**PE P-18:1_16:1**

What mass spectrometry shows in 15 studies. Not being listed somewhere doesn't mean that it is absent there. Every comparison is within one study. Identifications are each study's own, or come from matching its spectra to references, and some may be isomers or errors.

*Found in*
- 17CM98 cells (Canis lupus familiaris); 1 study
- Abram cells (Canis lupus familiaris); 1 study
- Angus cells (Canis lupus familiaris); 1 study
- Bliley cells (Canis lupus familiaris); 1 study
- C2 cells (Canis lupus familiaris); 1 study
- CML10C2 cells (Canis lupus familiaris); 1 study
- CML6M cells (Canis lupus familiaris); 1 study
- CMT12 cells (Canis lupus familiaris); 1 study
- CMT27 cells (Canis lupus familiaris); 1 study
- CTAC cells (Canis lupus familiaris); 1 study
- Cindy-HSA cells (Canis lupus familiaris); 1 study
- D17 cells (Canis lupus familiaris); 1 study
- DH82 cells (Canis lupus familiaris); 1 study
- Den-HSA cells (Canis lupus familiaris); 1 study
- Gracie cells (Canis lupus familiaris); 1 study
- HMPOS cells (Canis lupus familiaris); 1 study
- Jones cells (Canis lupus familiaris); 1 study
- Kinsey cells (Canis lupus familiaris); 1 study
- McKinley cells (Canis lupus familiaris); 1 study
- Moresco cells (Canis lupus familiaris); 1 study
- Nike cells (Canis lupus familiaris); 1 study
- OS24 cells (Canis lupus familiaris); 1 study
- OSA8 cells (Canis lupus familiaris); 1 study
- PARKS cells (Canis lupus familiaris); 1 study
- SB cells (Canis lupus familiaris); 1 study
- STSA-1 cells (Canis lupus familiaris); 1 study
- Tyler1 cells (Canis lupus familiaris); 1 study
- Tyler2 cells (Canis lupus familiaris); 1 study
- Yamane cells (Canis lupus familiaris); 1 study
- subcutaneous adipose tissue (Homo sapiens); 1 study
- visceral adipose tissue (Homo sapiens); 1 study
- stool (Homo sapiens); 1 study
- superior frontal grey matter (Homo sapiens); 1 study
- superior frontal white matter (Homo sapiens); 1 study
- superior parietal grey matter (Homo sapiens); 1 study
- superior parietal white matter (Homo sapiens); 1 study
- HCT116 spheroids (Homo sapiens); 1 study
- HT-29 spheroids (Homo sapiens); 1 study
- MCF-7 cells (Homo sapiens); 1 study
- T-47D cells (Homo sapiens); 1 study
- A549 cells (Homo sapiens); 1 study
- MIA PaCa-2 cells (Homo sapiens); 1 study
- brain (Mus musculus); 1 study
- eye (Mus musculus); 1 study
- bone marrow-derived macrophages (Mus musculus); 1 study
- liver (Mus musculus); 1 study
- embryonic fibroblasts (Mus musculus); 1 study
- mPDAC1 cells (Mus musculus); 1 study
- pancreatic cancer cells (Mus musculus); 1 study
- spleen (Myotis lucifugus); 1 study
- spleen (Myotis lucifugus with Pseudogymnoascus destructans); 1 study
- white adipose tissue (Myotis lucifugus); 1 study

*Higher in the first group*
- TLR2 ligand (48 h) vs untreated — bone marrow-derived macrophages from male C57BL/6J mice — 3.7-fold (n=4)
- TLR7 ligand (48 h) vs untreated — bone marrow-derived macrophages from male C57BL/6J mice — 7.9-fold (n=4)
- TLR9 ligand (48 h) vs untreated — bone marrow-derived macrophages from male C57BL/6J mice — 8.7-fold (n=4)
- TLR7 ligand (48 h) vs no ligand, both preloaded with acetylated LDL — bone marrow-derived macrophages from male C57BL/6J mice — 1.7-fold (n=4)
- TLR9 ligand (48 h) vs no ligand, both preloaded with acetylated LDL — bone marrow-derived macrophages from male C57BL/6J mice — 1.9-fold (n=4)
- TLR2 ligand (24 h) vs untreated — bone marrow-derived macrophages differentiated in culture from C57BL/6J mice — 1.5-fold (n=4)
- TLR7 ligand (24 h) vs untreated — bone marrow-derived macrophages differentiated in culture from C57BL/6J mice — 1.7-fold (n=4)
- TLR9 ligand (24 h) vs untreated — bone marrow-derived macrophages differentiated in culture from C57BL/6J mice — 1.6-fold (n=4)
- TLR2 ligand (48 h) vs untreated — bone marrow-derived macrophages differentiated in culture from C57BL/6J mice — 4-fold (n=4); this study has 2 more such comparisons
- TLR2 ligand (48 h) vs untreated, wild type — bone marrow-derived macrophages from C57BL/6J mice — 3.2-fold (n=4)
- TLR2 ligand (48 h) vs untreated, TRIF knockout — bone marrow-derived macrophages from C57BL/6J mice — 3.2-fold (n=4)
- TLR4 ligand (48 h) vs untreated, TRIF knockout — bone marrow-derived macrophages from C57BL/6J mice — 2.9-fold (n=3)
- TLR2 ligand (48 h) vs untreated — bone marrow-derived macrophages from C57BL/6J mice — 3.3-fold (n=4)
- TLR7 ligand (48 h) vs untreated — bone marrow-derived macrophages from C57BL/6J mice — 4.4-fold (n=4)
- TLR9 ligand (48 h) vs untreated — bone marrow-derived macrophages from C57BL/6J mice — 4-fold (n=4)
- TLR4 ligand vs untreated — bone marrow-derived macrophages from C57BL/6J mice, wild-type — 1.8-fold (n=4)
- TLR4 ligand vs untreated, in IFNAR knockout cells — bone marrow-derived macrophages from C57BL/6J mice, IFNAR knockout — 3.1-fold (n=4)
- Fads2 knockout vs wild type — brain of 8-10 week old male C57BL/6J mice — 1.7-fold (n=3)
- chronic 10% CCl4 vs olive oil control — liver of adult male mice — 2.5-fold (n=6)
- acute 1% CCl4 vs olive oil control — liver of adult male mice — 1.6-fold (n=6)
- acute 5% CCl4 vs olive oil control — liver of adult male mice — 2.5-fold (n=6)
- palbociclib (200 nM, 7 days) vs DMSO — human MCF-7 breast cancer cells — 1.6-fold (n=4)
- alpha-eleostearic acid (50 uM, 24 h) vs vehicle, in TIFM — mouse pancreatic ductal adenocarcinoma mPDAC1 cells cultured in tumor interstitial fluid medium (TIFM) — 2.8-fold (n=3)
- alpha-eleostearic acid (50 uM, 24 h) vs vehicle, in TIFM plus arginine — mouse pancreatic ductal adenocarcinoma mPDAC1 cells cultured in TIFM supplemented with arginine (1.149 mM) — 4.6-fold (n=3)
- tung oil-BSA vs fatty acid-free BSA, cells in TIFM — mouse mPDAC1 pancreatic cancer cells cultured in TIFM (tumor interstitial fluid medium) — 1.7-fold (n=3)
- lipid-depleted vs lipid-replete serum, in RPMI — KrasG12D; Trp53-null mouse pancreatic ductal adenocarcinoma cells (mPDAC1) cultured in RPMI-1640 — 5.6-fold (n=3)
- lipid-depleted vs lipid-replete serum, in TIFM — KrasG12D; Trp53-null mouse pancreatic ductal adenocarcinoma cells (mPDAC1) cultured in TIFM — 2.6-fold (n=3)

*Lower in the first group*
- acetylated LDL preload vs untreated — bone marrow-derived macrophages from male C57BL/6J mice — 2.1-fold (n=4)
- TLR3 ligand (48 h) vs untreated — bone marrow-derived macrophages from male C57BL/6J mice — 2.2-fold (n=4)
- TLR4 ligand (48 h) vs no ligand, both preloaded with acetylated LDL — bone marrow-derived macrophages from male C57BL/6J mice — 1.6-fold (n=4)
- TLR3 ligand (24 h) vs untreated — bone marrow-derived macrophages differentiated in culture from C57BL/6J mice — 1.6-fold (n=4)
- TLR3 ligand (48 h) vs untreated — bone marrow-derived macrophages differentiated in culture from C57BL/6J mice — 2.4-fold (n=4)
- TLR3 ligand (48 h) vs untreated, wild type — bone marrow-derived macrophages from C57BL/6J mice — 3.1-fold (n=3)
- TLR3 ligand (48 h) vs untreated — bone marrow-derived macrophages from C57BL/6J mice — 2.3-fold (n=4)
- interferon-beta vs untreated — bone marrow-derived macrophages from C57BL/6J mice, wild-type — 1.6-fold (n=4)
- TLR3 ligand vs untreated — bone marrow-derived macrophages from C57BL/6J mice, wild-type — 2.7-fold (n=4)